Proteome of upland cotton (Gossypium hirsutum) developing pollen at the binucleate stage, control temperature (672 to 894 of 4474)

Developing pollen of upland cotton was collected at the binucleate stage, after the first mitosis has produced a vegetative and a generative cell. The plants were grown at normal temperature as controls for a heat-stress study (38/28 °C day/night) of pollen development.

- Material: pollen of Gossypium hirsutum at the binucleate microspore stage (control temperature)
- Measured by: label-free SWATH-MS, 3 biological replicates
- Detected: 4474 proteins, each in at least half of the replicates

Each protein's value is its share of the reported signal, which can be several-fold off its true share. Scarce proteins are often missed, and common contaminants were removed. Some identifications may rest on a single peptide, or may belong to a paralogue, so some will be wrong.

| Rank | Gene | Description | Abundance (%) |
| --- | --- | --- | --- |
| 672 | LOC107912651 | coproporphyrinogen oxidase | 0.022 |
| 673 | LOC107899510 | Polyadenylate-binding protein | 0.021 |
| 674 | LOC107897037 | Histidinol dehydrogenase, chloroplastic | 0.021 |
| 675 | LOC107924626 | Binding partner of ACD11 1 | 0.021 |
| 676 | LOC107915457 | 40S ribosomal protein S27 | 0.021 |
| 677 | LOC107937143 | Superoxide dismutase [Cu-Zn] | 0.021 |
| 678 | accD | Acetyl-coenzyme A carboxylase carboxyl transferase subunit beta, chloroplastic | 0.021 |
| 679 | LOC107890499 | Methylenetetrahydrofolate reductase | 0.021 |
| 680 | LOC107908166 | Subtilisin-like protease SBT4.15 isoform X1 | 0.021 |
| 681 | LOC107934796 | ATP synthase subunit O, mitochondrial | 0.021 |
| 682 | LOC107962779 | 60S ribosomal protein L12-3 | 0.021 |
| 683 | LOC107938599 | Cytochrome b-c1 complex subunit 7 | 0.021 |
| 684 | LOC107950381 | 6-phosphogluconate dehydrogenase, decarboxylating | 0.021 |
| 685 | LOC107929447 | ABC transporter E family member 2 | 0.021 |
| 686 | LOC107934781 | TRAF-type domain-containing protein | 0.021 |
| 687 | LOC107915439 | coproporphyrinogen oxidase | 0.021 |
| 688 | LOC107952026 | Thioredoxin M-type, chloroplastic | 0.021 |
| 689 | LOC107921228 | Beta-glucosidase BoGH3B | 0.021 |
| 690 | LOC107914601 | Acyl-[acyl-carrier-protein] desaturase | 0.021 |
| 691 | LOC107890605 | Plastid lipid-associated protein 3, chloroplastic | 0.021 |
| 692 | A0A1U8JA90 |  | 0.021 |
| 693 | LOC107887435 | 14-3-3 protein 6 | 0.021 |
| 694 | LOC107899003 | ATP synthase subunit beta | 0.021 |
| 695 | LOC121218583 | Heat shock 70 kDa protein 4 | 0.021 |
| 696 | LOC107925874 | Eukaryotic translation initiation factor 3 subunit E | 0.021 |
| 697 | LOC107924493 | Protein transport protein SEC13 homolog B | 0.021 |
| 698 | LOC107952103 | Proton pump-interactor 1 isoform X2 | 0.021 |
| 699 | LOC107901816 | Vesicle-fusing ATPase | 0.021 |
| 700 | LOC107954030 | Heterogeneous nuclear ribonucleoprotein 1 | 0.021 |
| 701 | LOC107908983 | Homoserine kinase | 0.021 |
| 702 | LOC107904388 | Beta-glucosidase BoGH3B | 0.021 |
| 703 | LOC107891954 | Probable voltage-gated potassium channel subunit beta | 0.021 |
| 704 | LOC107936049 | Heat shock 70 kDa protein | 0.021 |
| 705 | LOC107927299 | ATP citrate synthase | 0.021 |
| 706 | LOC107899582 | Importin subunit beta-1-like | 0.021 |
| 707 | LOC107947406 | Beta-galactosidase | 0.02 |
| 708 | A0A1U8NF67 |  | 0.02 |
| 709 | LOC107963065 | Fasciclin-like arabinogalactan protein 14 | 0.02 |
| 710 | LOC107963722 | NADH-ubiquinone oxidoreductase 20.9 kDa subunit | 0.02 |
| 711 | cob | Cytochrome b | 0.02 |
| 712 | UBQ7 | Ubiquitin extension protein | 0.02 |
| 713 | LOC107930823 | aspartate--tRNA ligase | 0.02 |
| 714 | LOC107908945 | 14-3-3 protein 6 | 0.02 |
| 715 | LOC107961821 | pyruvate dehydrogenase (acetyl-transferring) | 0.02 |
| 716 | A0A1U8NDN5 |  | 0.02 |
| 717 | LOC107911924 | Cytochrome P450 704C1 | 0.02 |
| 718 | LOC107922010 | Heat shock cognate protein 80 | 0.02 |
| 719 | LOC107910916 | Thioredoxin reductase | 0.02 |
| 720 | LOC107943176 | Protein argonaute 4-like | 0.02 |
| 721 | LOC107946037 | protein disulfide-isomerase | 0.02 |
| 722 | LOC107949690 | Glutamate dehydrogenase | 0.02 |
| 723 | LOC107951942 | Coatomer subunit delta | 0.02 |
| 724 | LOC107912887 | Conserved oligomeric Golgi complex subunit 2 | 0.02 |
| 725 | A0A1U8M0V9 |  | 0.02 |
| 726 | LOC107924729 | Chaperonin CPN60-2, mitochondrial | 0.02 |
| 727 | LOC107960051 | anthranilate synthase | 0.02 |
| 728 | A0A1U8KFL0 |  | 0.02 |
| 729 | LOC107899384 | Carboxypeptidase | 0.02 |
| 730 | LOC107920178 | Aspartic proteinase A1 | 0.02 |
| 731 | LOC107949106 | 26S proteasome regulatory subunit RPN10 | 0.02 |
| 732 | LOC107891492 | Isovaleryl-CoA dehydrogenase, mitochondrial | 0.02 |
| 733 | LOC107906851 | Aspartate aminotransferase | 0.02 |
| 734 | LOC107915088 | Major pollen allergen Bet v 1-E | 0.02 |
| 735 | LOC107929468 | Mitochondrial import inner membrane translocase subunit | 0.02 |
| 736 | LOC107909843 | Uncharacterized protein LOC107909843 | 0.02 |
| 737 | LOC107959383 | Stress-response A/B barrel domain-containing protein At5g22580 | 0.02 |
| 738 | LOC107896479 | Glutamate--cysteine ligase, chloroplastic | 0.02 |
| 739 | LOC107940870 | NAD(P)H dehydrogenase (quinone) | 0.019 |
| 740 | LOC107932086 | 3-hydroxyisobutyryl-CoA hydrolase | 0.019 |
| 741 | LOC107914659 | fructokinase | 0.019 |
| 742 | A0A1U8KWC8 |  | 0.019 |
| 743 | LOC107954515 | Late embryogenesis abundant protein Lea14-A | 0.019 |
| 744 | LOC107959302 | Phenylacetaldehyde reductase | 0.019 |
| 745 | LOC107905017 | Delta-aminolevulinic acid dehydratase | 0.019 |
| 746 | LOC107963588 | Acyl-CoA-binding protein-like isoform X1 | 0.019 |
| 747 | LOC107944055 | fructokinase | 0.019 |
| 748 | GS | Glutamine synthetase | 0.019 |
| 749 | LOC107962719 | Probable 3-hydroxyisobutyrate dehydrogenase-like 1, mitochondrial | 0.019 |
| 750 | LOC107900399 | Haloacid dehalogenase-like hydrolase domain-containing protein 3 | 0.019 |
| 751 | CAD5 | cinnamyl-alcohol dehydrogenase | 0.019 |
| 752 | LOC107938267 | NADH dehydrogenase [ubiquinone] flavoprotein 1, mitochondrial | 0.019 |
| 753 | LOC107947200 | Probable 6-phosphogluconolactonase | 0.019 |
| 754 | A0A1U8PM91 |  | 0.019 |
| 755 | LOC107896860 | U2 small nuclear ribonucleoprotein A | 0.019 |
| 756 | LOC107898014 | Glutamyl-tRNA(Gln) amidotransferase subunit A isoform X3 | 0.019 |
| 757 | LOC107925006 | NADH:ubiquinone reductase (non-electrogenic) | 0.019 |
| 758 | LOC107901506 | ATP-dependent 6-phosphofructokinase | 0.019 |
| 759 | LOC107909608 | Pyruvate dehydrogenase E1 component subunit alpha | 0.019 |
| 760 | LOC107947067 | non-specific serine/threonine protein kinase | 0.019 |
| 761 | LOC107905464 | Peroxidase | 0.019 |
| 762 | LOC107958560 | RuBisCO large subunit-binding protein subunit alpha | 0.019 |
| 763 | LOC107888342 | Plant/F25P12-18 protein | 0.019 |
| 764 | GOX | (S)-2-hydroxy-acid oxidase | 0.019 |
| 765 | LOC107887316 | Malignant T-cell-amplified sequence 1 homolog | 0.019 |
| 766 | LOC107945152 | ATP-dependent Clp protease proteolytic subunit | 0.019 |
| 767 | LOC107958236 | sulfate adenylyltransferase | 0.019 |
| 768 | A0A1U8LK93 |  | 0.019 |
| 769 | LOC107951450 | Probable N-succinyldiaminopimelate aminotransferase DapC | 0.019 |
| 770 | LOC107922384 | Sphingosine-1-phosphate lyase | 0.019 |
| 771 | LOC107954720 | glucan endo-1,3-beta-D-glucosidase | 0.019 |
| 772 | LOC107903807 | Fructose-bisphosphate aldolase | 0.019 |
| 773 | LOC107890513 | peptidylprolyl isomerase | 0.019 |
| 774 | LOC107904386 | ABC transporter I family member 6, chloroplastic | 0.019 |
| 775 | LOC107913657 | Acyl-coenzyme A oxidase | 0.018 |
| 776 | LOC107950250 | Heat shock cognate 70 kDa protein 2 | 0.018 |
| 777 | LOC107923501 | Villin-3 isoform X3 | 0.018 |
| 778 | A0A1U8LNL2 |  | 0.018 |
| 779 | LOC107946953 | Probable calcium-binding protein CML13 | 0.018 |
| 780 | LOC107953489 | Protein SPIRAL1-like 3 | 0.018 |
| 781 | A0A1U8JW26 |  | 0.018 |
| 782 | LOC107961512 | Non-specific lipid-transfer protein 13 | 0.018 |
| 783 | LOC107928530 | Pyruvate kinase | 0.018 |
| 784 | LOC107906952 | La protein 1 | 0.018 |
| 785 | LOC107958060 | pyridoxal 5'-phosphate synthase (glutamine hydrolyzing) | 0.018 |
| 786 | LOC107887413 | Aconitate hydratase | 0.018 |
| 787 | LOC107952845 | UDP-arabinopyranose mutase | 0.018 |
| 788 | A0A1U8NBG8 |  | 0.018 |
| 789 | LOC107917818 | Peptide-N4-(N-acetyl-beta- glucosaminyl)asparagine amidase A | 0.018 |
| 790 | LOC107936909 | Prefoldin subunit 4 | 0.018 |
| 791 | LOC107957395 | S12 | 0.018 |
| 792 | LOC107888331 | Calreticulin | 0.018 |
| 793 | LOC107948549 | Alpha-mannosidase | 0.018 |
| 794 | LOC107922277 | Aldehyde dehydrogenase | 0.018 |
| 795 | LOC107953238 | 60S ribosomal protein L7-4 | 0.018 |
| 796 | LOC107934430 | Glycine-rich RNA-binding protein 2, mitochondrial | 0.018 |
| 797 | LOC107926618 | Methyltransferase | 0.018 |
| 798 | LOC107952833 | Activator of 90 kDa heat shock protein ATPase homolog | 0.018 |
| 799 | LOC107889502 | Probable plastid-lipid-associated protein 13, chloroplastic | 0.018 |
| 800 | LOC107934980 | Eukaryotic translation initiation factor 3 subunit F | 0.018 |
| 801 | LOC107937079 | ERBB-3 BINDING PROTEIN 1 | 0.018 |
| 802 | A0A1U8P6Z6 |  | 0.018 |
| 803 | LOC107925642 | 1,4-alpha-glucan branching enzyme | 0.018 |
| 804 | LOC107896412 | Eukaryotic translation initiation factor 3 subunit L | 0.018 |
| 805 | LOC107962630 | NADH-cytochrome b5 reductase | 0.018 |
| 806 | LOC107894362 | Mitochondrial Rho GTPase | 0.018 |
| 807 | LOC107901281 | NADH-cytochrome b5 reductase | 0.018 |
| 808 | LOC107936421 | Eukaryotic translation initiation factor 2 subunit alpha homolog | 0.018 |
| 809 | LOC107929572 | 6-phosphogluconolactonase | 0.018 |
| 810 | LOC107941895 | Cathepsin B-like protease 3 isoform X2 | 0.018 |
| 811 | LOC107901491 | Protein STRICTOSIDINE SYNTHASE-LIKE 3 | 0.018 |
| 812 | LOC107944500 | adenine phosphoribosyltransferase | 0.017 |
| 813 | LOC107934392 | Major pollen allergen Ole e 10 | 0.017 |
| 814 | LOC107947149 | SKP1-like protein | 0.017 |
| 815 | LOC107956979 | Carbonic anhydrase | 0.017 |
| 816 | LOC107946852 | UMP-CMP kinase | 0.017 |
| 817 | A0A1U8JZT1 |  | 0.017 |
| 818 | LOC107923676 | Thioredoxin reductase | 0.017 |
| 819 | LOC107936159 | GLABROUS1 enhancer-binding protein-like | 0.017 |
| 820 | A0A1U8PWL4 |  | 0.017 |
| 821 | LOC107911832 | Probable mitochondrial-processing peptidase subunit beta, mitochondrial isoform X1 | 0.017 |
| 822 | A0A1U8NIY7 |  | 0.017 |
| 823 | LOC107896529 | Phospho-2-dehydro-3-deoxyheptonate aldolase | 0.017 |
| 824 | LOC107890952 | Acyl-coenzyme A oxidase 4, peroxisomal | 0.017 |
| 825 | LOC107888900 | 60S ribosomal protein L14-2 | 0.017 |
| 826 | LOC107941977 | ubiquitinyl hydrolase 1 | 0.017 |
| 827 | LOC107942432 | diaminopimelate decarboxylase | 0.017 |
| 828 | LOC107920630 | Carboxypeptidase | 0.017 |
| 829 | LOC107920535 | DUF6817 domain-containing protein | 0.017 |
| 830 | LOC107903816 | Elongation factor 2 | 0.017 |
| 831 | LOC107933382 | Anthranilate phosphoribosyltransferase | 0.017 |
| 832 | LOC107923938 | Bifunctional D-cysteine desulfhydrase/1-aminocyclopropane-1-carboxylate deaminase, mitochondrial | 0.017 |
| 833 | LOC107937945 | Proteasome subunit beta | 0.017 |
| 834 | A0A1U8JDM2 |  | 0.017 |
| 835 | LOC107946174 | ADP/ATP translocase | 0.017 |
| 836 | LOC107935612 | phosphopyruvate hydratase | 0.017 |
| 837 | LOC107888821 | 40S ribosomal protein S6 | 0.017 |
| 838 | LOC107950214 | DNA sliding clamp PCNA | 0.017 |
| 839 | LOC107951402 | Malic enzyme | 0.017 |
| 840 | LOC107914252 | protein-serine/threonine phosphatase | 0.017 |
| 841 | LOC107905012 | Long chain acyl-CoA synthetase 9, chloroplastic | 0.017 |
| 842 | LOC107914223 | Pentatricopeptide repeat-containing protein At4g35850, mitochondrial | 0.017 |
| 843 | LOC107930742 | Probable prefoldin subunit 2 | 0.017 |
| 844 | LOC107958611 | Mitochondrial outer membrane protein porin of 34 kDa | 0.017 |
| 845 | LOC107942384 | Polygalacturonase-like | 0.017 |
| 846 | LOC107920612 | Calreticulin | 0.017 |
| 847 | LOC107920292 | Ankyrin repeat domain-containing protein 2B-like | 0.017 |
| 848 | LOC107928902 | Putative retinoblastoma binding protein | 0.017 |
| 849 | LOC107949631 | Alpha-mannosidase | 0.017 |
| 850 | LOC107947044 | V-type proton ATPase subunit E-like | 0.017 |
| 851 | LOC107899342 | NADPH-dependent aldo-keto reductase, chloroplastic | 0.017 |
| 852 | LOC107922102 | Short-chain dehydrogenase reductase ATA1 | 0.017 |
| 853 | LOC107907097 | Thiol protease aleurain | 0.016 |
| 854 | LOC107894220 | Binding partner of ACD11 1 | 0.016 |
| 855 | LOC107918028 | Glucose-6-phosphate isomerase | 0.016 |
| 856 | LOC107886581 | Uncharacterized protein At4g28440 | 0.016 |
| 857 | LOC107896563 | Probable serine protease EDA2 | 0.016 |
| 858 | LOC107954295 | Protein RETICULATA-RELATED 4, chloroplastic | 0.016 |
| 859 | LOC107895238 | UTP--glucose-1-phosphate uridylyltransferase | 0.016 |
| 860 | LOC107947253 | Spermine synthase | 0.016 |
| 861 | LOC107946782 | phosphomevalonate kinase | 0.016 |
| 862 | LOC107959722 | ribose-phosphate diphosphokinase | 0.016 |
| 863 | LOC107899428 | Fructose-bisphosphate aldolase | 0.016 |
| 864 | A0A1U8LB79 |  | 0.016 |
| 865 | LOC107894240 | non-specific serine/threonine protein kinase | 0.016 |
| 866 | LOC107948560 | thioredoxin-dependent peroxiredoxin | 0.016 |
| 867 | LOC107901061 | Thiol protease aleurain isoform X1 | 0.016 |
| 868 | LOC107912235 | Protoporphyrinogen oxidase | 0.016 |
| 869 | LOC107908477 | Glutathione reductase | 0.016 |
| 870 | LOC107913684 | Bifunctional aspartate aminotransferase and glutamate/aspartate-prephenate aminotransferase | 0.016 |
| 871 | LOC107889178 | N-carbamoylputrescine amidase | 0.016 |
| 872 | LOC107938690 | Protein CDI | 0.016 |
| 873 | LOC107948887 | Hsp70 nucleotide exchange factor fes1 | 0.016 |
| 874 | LOC107939005 | Protein disulfide-isomerase | 0.016 |
| 875 | LOC107902028 | NADH dehydrogenase [ubiquinone] 1 beta subcomplex subunit 9 | 0.016 |
| 876 | LOC107954150 | Probable N-acetyl-gamma-glutamyl-phosphate reductase, chloroplastic | 0.016 |
| 877 | A0A1U8I144 |  | 0.016 |
| 878 | A0A1U8LPJ6 |  | 0.016 |
| 879 | LOC107898826 | Heat shock cognate 70 kDa protein 2-like | 0.016 |
| 880 | LOC107932416 | 40S ribosomal protein S14-2 | 0.016 |
| 881 | LOC107889001 | Epoxide hydrolase A | 0.016 |
| 882 | LOC107898141 | ribose-5-phosphate isomerase | 0.016 |
| 883 | LOC107922925 | 60S ribosomal protein L8-3 | 0.016 |
| 884 | LOC107899569 | Probable ATP synthase 24 kDa subunit, mitochondrial | 0.016 |
| 885 | LOC107951353 | phosphoglycerate mutase (2,3-diphosphoglycerate-independent) | 0.016 |
| 886 | LOC107938614 | Inosine-5'-monophosphate dehydrogenase | 0.016 |
| 887 | LOC107940975 | COP9 signalosome complex subunit 8 | 0.016 |
| 888 | LOC107908922 | Coiled-coil-helix-coiled-coil-helix domain-containing protein 10, mitochondrial | 0.016 |
| 889 | LOC107914032 | Arginase 1, mitochondrial | 0.016 |
| 890 | LOC107901684 | Plasma membrane ATPase | 0.016 |
| 891 | LOC107924713 | Chaperonin CPN60-2, mitochondrial isoform X2 | 0.015 |
| 892 | LOC107910752 | phosphoglycerate mutase (2,3-diphosphoglycerate-independent) | 0.015 |
| 893 | E7CQZ7 | MFP | 0.015 |
| 894 | LOC107954384 | Uncharacterized protein isoform X1 | 0.015 |